Zea mays LOC100283445, LL-diaminopimelate aminotransferase chloroplastic [C0PB44]

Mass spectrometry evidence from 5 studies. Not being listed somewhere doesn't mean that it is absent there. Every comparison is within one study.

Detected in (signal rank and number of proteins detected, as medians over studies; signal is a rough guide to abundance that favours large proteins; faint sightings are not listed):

- leaf — no. 360 of 1400 (2 studies, 250 to 460)
- root — no. 570 of 1600 (4 studies, 320 to 830)
- root (Zea mays with Herbaspirillum seropedicae) — no. 480 of 1000 (1 study)

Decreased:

- leaves of popcorn maize seedlings of the osmotic-sensitive inbred line 1877-3 | PEG osmotic stress vs control in sensitive line | 1.7-fold (n=3)